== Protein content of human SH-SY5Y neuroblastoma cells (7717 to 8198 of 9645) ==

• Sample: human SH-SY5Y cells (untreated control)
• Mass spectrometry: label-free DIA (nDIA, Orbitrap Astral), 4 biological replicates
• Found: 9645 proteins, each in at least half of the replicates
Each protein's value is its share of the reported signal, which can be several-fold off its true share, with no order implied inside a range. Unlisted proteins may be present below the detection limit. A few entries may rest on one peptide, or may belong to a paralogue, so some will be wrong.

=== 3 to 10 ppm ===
• AADAT – Kynurenine/alpha-aminoadipate aminotransferase, mitochondrial
• AASDH – Beta-alanine-activating enzyme
• ABCA2 – ATP-binding cassette sub-family A member 2
• ABCA3 – Phospholipid-transporting ATPase ABCA3
• ABCD4 – Lysosomal cobalamin transporter ABCD4
• ABHD13 – Protein ABHD13
• ABHD17A – Alpha/beta hydrolase domain-containing protein 17A
• ABITRAM – Protein Abitram
• ACSM3 – Acyl-coenzyme A synthetase ACSM3, mitochondrial
• ADAMTS1 – A disintegrin and metalloproteinase with thrombospondin motifs 1
• ADARB1 – Double-stranded RNA-specific editase 1
• ADGRA3 – Adhesion G protein-coupled receptor A3
• ADGRL1 – Adhesion G protein-coupled receptor L1
• AEBP1 – Adipocyte enhancer-binding protein 1
• AFF1 – AF4/FMR2 family member 1
• AKIRIN2 – Akirin-2
• AKR1C3 – Aldo-keto reductase family 1 member C3
• ALG12 – Dol-P-Man:Man(7)GlcNAc(2)-PP-Dol alpha-1,6-mannosyltransferase
• ALKBH3 – Alpha-ketoglutarate-dependent dioxygenase alkB homolog 3
• AMN1 – Protein AMN1 homolog
• AMOT – Angiomotin
• ANKH – Mineralization regulator ANKH
• ANKIB1 – Ankyrin repeat and IBR domain-containing protein 1
• ANKRD16 – Ankyrin repeat domain-containing protein 16
• ANKRD39 – Ankyrin repeat domain-containing protein 39
• ANKS3 – Ankyrin repeat and SAM domain-containing protein 3
• ANKS6 – Ankyrin repeat and SAM domain-containing protein 6
• ANO8 – Anoctamin-8
• AOAH – Acyloxyacyl hydrolase
• APBA1 – Amyloid-beta A4 precursor protein-binding family A member 1
• APOBEC3C – DNA dC->dU-editing enzyme APOBEC-3C
• ARF1 – ADP-ribosylation factor 1
• ARFRP1 – ADP-ribosylation factor-related protein 1
• ARHGAP10 – Rho GTPase-activating protein 10
• ARHGAP19 – Rho GTPase-activating protein 19
• ARHGAP23 – Rho GTPase-activating protein 23
• ARHGAP6 – Rho GTPase-activating protein 6
• ARHGEF16 – Rho guanine nucleotide exchange factor 16
• ARHGEF26 – Rho guanine nucleotide exchange factor 26
• ARL6IP6 – ADP-ribosylation factor-like protein 6-interacting protein 6
• ARV1 – Protein ARV1
• ASB1 – Ankyrin repeat and SOCS box protein 1
• ATF6B – Cyclic AMP-dependent transcription factor ATF-6 beta
• ATG4C – Cysteine protease ATG4C
• B3GALNT2 – UDP-GalNAc:beta-1,3-N-acetylgalactosaminyltransferase 2
• BACH1 – Transcription regulator protein BACH1
• BAD – Bcl2-associated agonist of cell death
• BANP – Protein BANP
• BBS1 – BBSome complex member BBS1
• BBS4 – BBSome complex member BBS4
• BBS9 – Protein PTHB1
• BCL2L2 – Bcl-2-like protein 2
• BCL7A – B-cell CLL/lymphoma 7 protein family member A
• BEND5 – BEN domain-containing protein 5
• BICRAL – BRD4-interacting chromatin-remodeling complex-associated protein-like
• BLZF1 – Golgin-45
• BMP2K – BMP-2-inducible protein kinase
• BMP7 – Bone morphogenetic protein 7
• BTBD9 – BTB/POZ domain-containing protein 9
• C2CD2 – C2 domain-containing protein 2
• C2CD3 – C2 domain-containing protein 3
• C3orf18 – Uncharacterized protein C3orf18
• C4orf33 – UPF0462 protein C4orf33
• C5orf63 – Glutaredoxin-like protein C5orf63
• C6orf120 – UPF0669 protein C6orf120
• C6orf89 – Bombesin receptor-activated protein C6orf89
• CA8 – Carbonic anhydrase-related protein
• CACHD1 – VWFA and cache domain-containing protein 1
• CADM4 – Cell adhesion molecule 4
• CARD8 – Caspase recruitment domain-containing protein 8
• CARD9 – Caspase recruitment domain-containing protein 9
• CBARP – Voltage-dependent calcium channel beta subunit-associated regulatory protein
• CBFA2T2 – Protein CBFA2T2
• CCDC14 – Coiled-coil domain-containing protein 14
• CCDC15 – Coiled-coil domain-containing protein 15
• CCDC61 – Centrosomal protein CCDC61
• CCDC82 – Coiled-coil domain-containing protein 82
• CDC25B – M-phase inducer phosphatase 2
• CDIN1 – CDAN1-interacting nuclease 1
• CEBPB – CCAAT/enhancer-binding protein beta
• CENPK – Centromere protein K
• CENPP – Centromere protein P
• CEP112 – Centrosomal protein of 112 kDa
• CEP83 – Centrosomal protein of 83 kDa
• CEP95 – Centrosomal protein of 95 kDa
• CERK – Ceramide kinase
• CFAP97 – Cilia- and flagella-associated protein 97
• CHFR – E3 ubiquitin-protein ligase CHFR
• CINP – Cyclin-dependent kinase 2-interacting protein
• CKS1B – Cyclin-dependent kinases regulatory subunit 1
• CLCN4 – H(+)/Cl(-) exchange transporter 4
• CLN3 – Battenin
• CLSTN1 – Calsyntenin-1
• CLVS1 – Clavesin-1
• CLVS2 – Clavesin-2
• CMTM7 – CKLF-like MARVEL transmembrane domain-containing protein 7
• CNNM2 – Metal transporter CNNM2
• COCH – Cochlin
• COL1A2 – Collagen alpha-2(I) chain
• COX14 – Cytochrome c oxidase assembly protein COX14
• COX18 – Cytochrome c oxidase assembly protein COX18, mitochondrial
• CPAP – Centrosomal P4.1-associated protein
• CRISPLD1 – Cysteine-rich secretory protein LCCL domain-containing 1
• CRLS1 – Cardiolipin synthase (CMP-forming)
• CTC1 – CST complex subunit CTC1
• CUEDC1 – CUE domain-containing protein 1
• CYTH3 – Cytohesin-3
• DCAF4 – DDB1- and CUL4-associated factor 4
• DDI1 – Protein DDI1 homolog 1
• DEPDC5 – GATOR1 complex protein DEPDC5
• DESI2 – Deubiquitinase DESI2
• DGLUCY – D-glutamate cyclase, mitochondrial
• DIPK1B – Divergent protein kinase domain 1B
• DIPK2A – Divergent protein kinase domain 2A
• DISP2 – Protein dispatched homolog 2
• DMTN – Dematin
• DMWD – Dystrophia myotonica WD repeat-containing protein
• DNAAF9 – Dynein axonemal assembly factor 9
• DNAJC30 – DnaJ homolog subfamily C member 30, mitochondrial
• DNAL1 – Dynein axonemal light chain 1
• DOK1 – Docking protein 1
• DPF1 – Zinc finger protein neuro-d4
• DUS4L – tRNA-dihydrouridine(20a/20b) synthase [NAD(P)+]-like
• EBP – 3-beta-hydroxysteroid-Delta(8),Delta(7)-isomerase
• EFCAB14 – EF-hand calcium-binding domain-containing protein 14
• EFR3B – Protein EFR3 homolog B
• EML2 – Echinoderm microtubule-associated protein-like 2
• ENTPD4 – Ectonucleoside triphosphate diphosphohydrolase 4
• EPPK1 – Epiplakin
• EPS8 – Epidermal growth factor receptor kinase substrate 8
• ESCO1 – N-acetyltransferase ESCO1
• ETFRF1 – Electron transfer flavoprotein regulatory factor 1
• EVI5 – Ecotropic viral integration site 5 protein homolog
• EXT1 – Exostosin-1
• FAM171A1 – Protein FAM171A1
• FAM200C – Protein FAM200C
• FAM234B – Protein FAM234B
• FAM53C – Protein FAM53C
• FAM76A – Protein FAM76A
• FAN1 – Fanconi-associated nuclease 1
• FANCE – Fanconi anemia group E protein
• FBXL17 – F-box/LRR-repeat protein 17
• FBXL20 – F-box/LRR-repeat protein 20
• FBXW2 – F-box/WD repeat-containing protein 2
• FBXW4 – F-box/WD repeat-containing protein 4
• FERMT3 – Fermitin family homolog 3
• FGF2 – Fibroblast growth factor 2
• FKBP1B – Peptidyl-prolyl cis-trans isomerase FKBP1B
• FLRT1 – Leucine-rich repeat transmembrane protein FLRT1
• FOXJ2 – Forkhead box protein J2
• FOXM1 – Forkhead box protein M1
• FRMD4A – FERM domain-containing protein 4A
• FRY – Protein furry homolog
• FZD3 – Frizzled-3
• GAREM2 – GRB2-associated and regulator of MAPK protein 2
• GARRE1 – Granule associated Rac and RHOG effector protein 1
• GCH1 – GTP cyclohydrolase 1
• GCSH – Glycine cleavage system H protein, mitochondrial
• GGACT – Gamma-glutamylaminecyclotransferase
• GNAZ – Guanine nucleotide-binding protein G(z) subunit alpha
• GPATCH2L – G patch domain-containing protein 2-like
• GPATCH3 – G patch domain-containing protein 3
• GPBP1L1 – Vasculin-like protein 1
• GUCY1A1 – Guanylate cyclase soluble subunit alpha-1
• H1-6 – Histone H1t
• HAND1 – Heart- and neural crest derivatives-expressed protein 1
• HDAC9 – Histone deacetylase 9
• HERC3 – Probable E3 ubiquitin-protein ligase HERC3
• HGF – Hepatocyte growth factor
• HIVEP2 – Transcription factor HIVEP2
• HMGN4 – High mobility group nucleosome-binding domain-containing protein 4
• HOMEZ – Homeobox and leucine zipper protein Homez
• HPS4 – BLOC-3 complex member HPS4
• HSPB6 – Heat shock protein beta-6
• HYAL2 – Hyaluronidase-2
• HYI – Putative hydroxypyruvate isomerase
• IDNK – Probable gluconokinase
• IFNGR1 – Interferon gamma receptor 1
• IFT80 – Intraflagellar transport protein 80 homolog
• IGLON5 – IgLON family member 5
• IMMP2L – Mitochondrial inner membrane protease subunit 2
• JARID2 – Protein Jumonji
• JPH1 – Junctophilin-1
• KAT2B – Histone acetyltransferase KAT2B
• KCTD17 – BTB/POZ domain-containing protein KCTD17
• KCTD18 – BTB/POZ domain-containing protein KCTD18
• KCTD20 – BTB/POZ domain-containing protein KCTD20
• KDELR3 – ER lumen protein-retaining receptor 3
• KDM6B – Lysine-specific demethylase 6B
• KIAA0586 – Protein TALPID3
• KIAA1958 – Uncharacterized protein KIAA1958
• KLF3 – Krueppel-like factor 3
• KLHDC10 – Kelch domain-containing protein 10
• KLHDC3 – Kelch domain-containing protein 3
• KLHL12 – Kelch-like protein 12
• KLHL24 – Kelch-like protein 24
• KLHL5 – Kelch-like protein 5
• KLHL8 – Kelch-like protein 8
• KMT5C – Histone-lysine N-methyltransferase KMT5C
• L3HYPDH – Trans-3-hydroxy-L-proline dehydratase
• L3MBTL4 – Lethal(3)malignant brain tumor-like protein 4
• LAMA1 – Laminin subunit alpha-1
• LAMA4 – Laminin subunit alpha-4
• LIN37 – Protein lin-37 homolog
• LIPT1 – Lipoyl amidotransferase LIPT1, mitochondrial
• LRP2 – Low-density lipoprotein receptor-related protein 2
• LRP5 – Low-density lipoprotein receptor-related protein 5
• LRP6 – Low-density lipoprotein receptor-related protein 6
• LRRC45 – Leucine-rich repeat-containing protein 45
• LRRC8D – Volume-regulated anion channel subunit LRRC8D
• MAGEA3 – Melanoma-associated antigen 3
• MAGEF1 – Melanoma-associated antigen F1
• MANSC1 – MANSC domain-containing protein 1
• MAP2K5 – Dual specificity mitogen-activated protein kinase kinase 5
• MAP7D3 – MAP7 domain-containing protein 3
• MAPK12 – Mitogen-activated protein kinase 12
• MAPK8IP2 – C-Jun-amino-terminal kinase-interacting protein 2
• MAPKAPK5 – MAP kinase-activated protein kinase 5
• MARK4 – MAP/microtubule affinity-regulating kinase 4
• MCF2L – Guanine nucleotide exchange factor DBS
• MCOLN1 – Mucolipin-1
• MCUB – Calcium uniporter regulatory subunit MCUb, mitochondrial
• MEF2A – Myocyte-specific enhancer factor 2A
• MEGF8 – Multiple epidermal growth factor-like domains protein 8
• MEIS2 – Homeobox protein Meis2
• MELTF – Melanotransferrin
• METTL6 – tRNA N(3)-cytidine methyltransferase METTL6
• MFAP4 – Microfibril-associated glycoprotein 4
• MFSD6 – Major facilitator superfamily domain-containing protein 6
• MICALL2 – MICAL-like protein 2
• MIER3 – Mesoderm induction early response protein 3
• MLLT10 – Protein AF-10
• MOCS1 – Molybdenum cofactor biosynthesis protein 1
• MPP3 – MAGUK p55 subfamily member 3
• MRAS – Ras-related protein M-Ras
• MSMO1 – Methylsterol monooxygenase 1
• MTBP – Mdm2-binding protein
• MTMR3 – Phosphatidylinositol-3,5-bisphosphate 3-phosphatase MTMR3
• MTRF1 – Peptide chain release factor 1, mitochondrial
• MUS81 – Structure-specific endonuclease subunit MUS81
• MYBPC3 – Myosin-binding protein C, cardiac-type
• MYC – Myc proto-oncogene protein
• NACA4P – Putative nascent polypeptide-associated complex subunit alpha-like protein
• NAGPA – N-acetylglucosamine-1-phosphodiester alpha-N-acetylglucosaminidase
• NANOS1 – Nanos homolog 1
• NBEAL1 – Neurobeachin-like protein 1
• NCKAP1L – Nck-associated protein 1-like
• NDFIP1 – NEDD4 family-interacting protein 1
• NFIX – Nuclear factor 1 X-type
• NFKBIL1 – NF-kappa-B inhibitor-like protein 1
• NIBAN1 – Protein Niban 1
• NIN – Ninein
• NIPA1 – Magnesium transporter NIPA1
• NKAIN1 – Sodium/potassium-transporting ATPase subunit beta-1-interacting protein 1
• NOCT – Nocturnin
• NOMO1 – BOS complex subunit NOMO1
• NPHP3 – Nephrocystin-3
• NPTX2 – Neuronal pentraxin-2
• NR3C1 – Glucocorticoid receptor
• NRGN – Neurogranin
• NRP2 – Neuropilin-2
• NSG2 – Neuronal vesicle trafficking-associated protein 2
• NXT1 – NTF2-related export protein 1
• OMA1 – Metalloendopeptidase OMA1, mitochondrial
• OSBPL7 – Oxysterol-binding protein-related protein 7
• OSCP1 – Protein OSCP1
• PARP9 – Protein mono-ADP-ribosyltransferase PARP9
• PCDHB4 – Protocadherin beta-4
• PCDHB8 – Protocadherin beta-8
• PCDHGA11 – Protocadherin gamma-A11
• PCGF3 – Polycomb group RING finger protein 3
• PDE3A – cGMP-inhibited 3',5'-cyclic phosphodiesterase 3A
• PDE4A – 3',5'-cyclic-AMP phosphodiesterase 4A
• PDGFRA – Platelet-derived growth factor receptor alpha
• PDIK1L – Serine/threonine-protein kinase PDIK1L
• PEX2 – Peroxisome biogenesis factor 2
• PEX7 – Peroxisomal targeting signal 2 receptor
• PHF1 – PHD finger protein 1
• PHF12 – PHD finger protein 12
• PIGA – Phosphatidylinositol N-acetylglucosaminyltransferase subunit A
• PIGM – GPI alpha-1,4-mannosyltransferase I, catalytic subunit
• PIK3AP1 – Phosphoinositide 3-kinase adapter protein 1
• PIK3CB – Phosphatidylinositol 4,5-bisphosphate 3-kinase catalytic subunit beta isoform
• PIP5K1C – Phosphatidylinositol 4-phosphate 5-kinase type-1 gamma
• PJA1 – E3 ubiquitin-protein ligase Praja-1
• PKIA – cAMP-dependent protein kinase inhibitor alpha
• PKN3 – Serine/threonine-protein kinase N3
• PLCL2 – Inactive phospholipase C-like protein 2
• PLD2 – Phospholipase D2
• PLEKHA8 – Pleckstrin homology domain-containing family A member 8
• PLEKHH3 – Pleckstrin homology domain-containing family H member 3
• PLPP3 – Phospholipid phosphatase 3
• PLPPR3 – Phospholipid phosphatase-related protein type 3
• PLXNB1 – Plexin-B1
• POLI – DNA polymerase iota
• POLR3H – DNA-directed RNA polymerase III subunit RPC8
• POSTN – Periostin
• PPDPF – Pancreatic progenitor cell differentiation and proliferation factor
• PPM1D – Protein phosphatase 1D
• PPM1E – Protein phosphatase 1E
• PPP1R3F – Protein phosphatase 1 regulatory subunit 3F
• PRDM8 – PR domain zinc finger protein 8
• PRICKLE1 – Prickle-like protein 1
• PRIMPOL – DNA-directed primase/polymerase protein
• PRKAB2 – 5'-AMP-activated protein kinase subunit beta-2
• PRR14 – Proline-rich protein 14
• PRR3 – Proline-rich protein 3
• PTP4A1 – Protein tyrosine phosphatase type IVA 1
• PUSL1 – tRNA pseudouridine synthase-like 1
• PYURF – Protein preY, mitochondrial
• RADIL – Ras-associating and dilute domain-containing protein
• RASSF7 – Ras association domain-containing protein 7
• RBAK – RB-associated KRAB zinc finger protein
• RBM41 – RNA-binding protein 41
• RC3H2 – Roquin-2
• RCAN1 – Calcipressin-1
• REEP2 – Receptor expression-enhancing protein 2
• RESF1 – Retroelement silencing factor 1
• REST – RE1-silencing transcription factor
• RILPL2 – RILP-like protein 2
• RLIM – E3 ubiquitin-protein ligase RLIM
• RND3 – Rho-related GTP-binding protein RhoE
• RNF141 – RING finger protein 141
• RNF216 – E3 ubiquitin-protein ligase RNF216
• RNF7 – RING-box protein 2
• RPAIN – RPA-interacting protein
• RPS6KA4 – Ribosomal protein S6 kinase alpha-4
• RPS6KC1 – Ribosomal protein S6 kinase delta-1
• RRAGA – Ras-related GTP-binding protein A
• RSPRY1 – RING finger and SPRY domain-containing protein 1
• RTEL1 – Regulator of telomere elongation helicase 1
• RWDD2B – RWD domain-containing protein 2B
• RWDD3 – RWD domain-containing protein 3
• SAMD11 – Sterile alpha motif domain-containing protein 11
• SAP30L – Histone deacetylase complex subunit SAP30L
• SAT2 – Thialysine N-epsilon-acetyltransferase
• SCLT1 – Sodium channel and clathrin linker 1
• SDCCAG8 – Serologically defined colon cancer antigen 8
• SESN3 – Sestrin-3
• SFRP1 – Secreted frizzled-related protein 1
• SFT2D2 – Vesicle transport protein SFT2B
• SGIP1 – SH3-containing GRB2-like protein 3-interacting protein 1
• SHCBP1 – SHC SH2 domain-binding protein 1
• SIAH1 – E3 ubiquitin-protein ligase SIAH1
• SIRT7 – NAD-dependent protein deacetylase sirtuin-7
• SLC11A2 – Natural resistance-associated macrophage protein 2
• SLC15A4 – Solute carrier family 15 member 4
• SLC19A1 – Reduced folate transporter
• SLC25A33 – Solute carrier family 25 member 33
• SLC26A2 – Sulfate transporter
• SLC27A6 – Long-chain fatty acid transport protein 6
• SLC29A4 – Equilibrative nucleoside transporter 4
• SLC2A8 – Solute carrier family 2, facilitated glucose transporter member 8
• SLC35B3 – Adenosine 3'-phospho 5'-phosphosulfate transporter 2
• SLC35F6 – Solute carrier family 35 member F6
• SLC39A3 – Zinc transporter ZIP3
• SLC6A15 – Sodium-dependent neutral amino acid transporter B(0)AT2
• SLC6A8 – Sodium- and chloride-dependent creatine transporter 1
• SLC9A1 – Sodium/hydrogen exchanger 1
• SLF2 – SMC5-SMC6 complex localization factor protein 2
• SNAP91 – Clathrin coat assembly protein AP180
• SNAPC1 – snRNA-activating protein complex subunit 1
• SNAPC3 – snRNA-activating protein complex subunit 3
• SNRPB – Small nuclear ribonucleoprotein-associated proteins B and B'
• SNX13 – Sorting nexin-13
• SOCS2 – Suppressor of cytokine signaling 2
• SOX12 – Transcription factor SOX-12
• SP4 – Transcription factor Sp4
• SPAG1 – Sperm-associated antigen 1
• SPIN4 – Spindlin-4
• SPRY1 – Protein sprouty homolog 1
• SPRY2 – Protein sprouty homolog 2
• SRSF8 – Serine/arginine-rich splicing factor 8
• SSH1 – Protein phosphatase Slingshot homolog 1
• ST3GAL2 – CMP-N-acetylneuraminate-beta-galactosamide-alpha-2,3-sialyltransferase 2
• STK11 – Serine/threonine-protein kinase STK11
• STK33 – Serine/threonine-protein kinase 33
• STX1A – Syntaxin-1A
• STX2 – Syntaxin-2
• STX3 – Syntaxin-3
• SVBP – Small vasohibin-binding protein
• SYN2 – Synapsin-2
• SYTL4 – Synaptotagmin-like protein 4
• TAF1B – TATA box-binding protein-associated factor RNA polymerase I subunit B
• TAF1D – TATA box-binding protein-associated factor RNA polymerase I subunit D
• TAFAZZIN – Tafazzin
• TATDN2 – 3'-5' RNA nuclease TATDN2
• TBC1D10A – TBC1 domain family member 10A
• TBC1D31 – TBC1 domain family member 31
• TCTN3 – Tectonic-3
• TEDC2 – Tubulin epsilon and delta complex protein 2
• TFPT – TCF3 fusion partner
• TGFBR1 – TGF-beta receptor type-1
• THAP4 – Peroxynitrite isomerase THAP4
• TIAM1 – Rho guanine nucleotide exchange factor TIAM1
• TIGD1 – Tigger transposable element-derived protein 1
• TINF2 – TERF1-interacting nuclear factor 2
• TMCC1 – Transmembrane and coiled-coil domains protein 1
• TMEM127 – Transmembrane protein 127
• TMEM129 – E3 ubiquitin-protein ligase TM129
• TMEM131L – Transmembrane protein 131-like
• TMEM147 – BOS complex subunit TMEM147
• TMEM17 – Transmembrane protein 17
• TMEM208 – Transmembrane protein 208
• TMEM222 – Transmembrane protein 222
• TMEM41A – Transmembrane protein 41A
• TMEM50B – Transmembrane protein 50B
• TMEM98 – Transmembrane protein 98
• TNK2 – Activated CDC42 kinase 1
• TNKS – Poly [ADP-ribose] polymerase tankyrase-1
• TOR2A – Torsin-2A
• TRAF3 – TNF receptor-associated factor 3
• TRAF5 – TNF receptor-associated factor 5
• TRAPPC14 – Trafficking protein particle complex subunit 14
• TRAPPC6A – Trafficking protein particle complex subunit 6A
• TRIM35 – E3 ubiquitin-protein ligase TRIM35
• TRIM37 – E3 ubiquitin-protein ligase TRIM37
• TRO – Trophinin
• TRPM7 – Transient receptor potential cation channel subfamily M member 7
• TSPAN6 – Tetraspanin-6
• TSTD2 – Thiosulfate sulfurtransferase/rhodanese-like domain-containing protein 2
• TTC12 – Tetratricopeptide repeat protein 12
• TTC7B – Tetratricopeptide repeat protein 7B
• TTLL4 – Tubulin monoglutamylase TTLL4
• TUBA1C – Tubulin alpha-1C chain
• TUBD1 – Tubulin delta chain
• TUBE1 – Tubulin epsilon chain
• TUFT1 – Tuftelin
• TUG1 – Taurine up-regulated 1 protein
• TVP23B – Golgi apparatus membrane protein TVP23 homolog B
• UBE3D – E3 ubiquitin-protein ligase E3D
• UBXN8 – UBX domain-containing protein 8
• UMAD1 – UBAP1-MVB12-associated (UMA)-domain containing protein 1
• UNC93B1 – Protein unc-93 homolog B1
• USP20 – Ubiquitin carboxyl-terminal hydrolase 20
• USP21 – Ubiquitin carboxyl-terminal hydrolase 21
• USP30 – Ubiquitin carboxyl-terminal hydrolase 30
• UVSSA – UV-stimulated scaffold protein A
• WDR24 – GATOR2 complex protein WDR24
• WDR25 – WD repeat-containing protein 25
• WDR62 – WD repeat-containing protein 62
• WDR83OS – PAT complex subunit Asterix
• WHR1 – Winged helix repair factor 1
• WIPI1 – WD repeat domain phosphoinositide-interacting protein 1
• YJU2B – Probable splicing factor YJU2B
• ZBED5 – Zinc finger BED domain-containing protein 5
• ZBTB1 – Zinc finger and BTB domain-containing protein 1
• ZBTB12 – Zinc finger and BTB domain-containing protein 12
• ZBTB39 – Zinc finger and BTB domain-containing protein 39
• ZBTB4 – Zinc finger and BTB domain-containing protein 4
• ZC3H10 – Zinc finger CCCH domain-containing protein 10
• ZDHHC7 – Palmitoyltransferase ZDHHC7
• ZFAND2B – AN1-type zinc finger protein 2B
• ZFP3 – Zinc finger protein 3 homolog
• ZFP64 – Zinc finger protein 64
• ZFPM1 – Zinc finger protein ZFPM1
• ZFTA – Zinc finger translocation-associated protein
• ZFYVE27 – Protrudin
• ZNF131 – Zinc finger protein 131
• ZNF224 – Zinc finger protein 224
• ZNF236 – Zinc finger protein 236
• ZNF239 – Zinc finger protein 239
• ZNF397 – Zinc finger protein 397
• ZNF445 – Zinc finger protein 445
• ZNF496 – Zinc finger protein 496
• ZNF564 – Zinc finger protein 564
• ZNF566 – Zinc finger protein 566
• ZNF620 – Zinc finger protein 620
• ZNF623 – Zinc finger protein 623
• ZNF627 – Zinc finger protein 627
• ZNF639 – Zinc finger protein 639
• ZNF69 – Zinc finger protein 69
• ZNF706 – Zinc finger protein 706
• ZNF732 – Zinc finger protein 732
• ZNF770 – Zinc finger protein 770
• ZNF773 – Zinc finger protein 773
• ZNF792 – Zinc finger protein 792
• ZNF845 – Zinc finger protein 845
• ZNF865 – Zinc finger protein 865
• ZNF93 – Zinc finger protein 93
• ZSCAN2 – Zinc finger and SCAN domain-containing protein 2
• ZSCAN21 – Zinc finger and SCAN domain-containing protein 21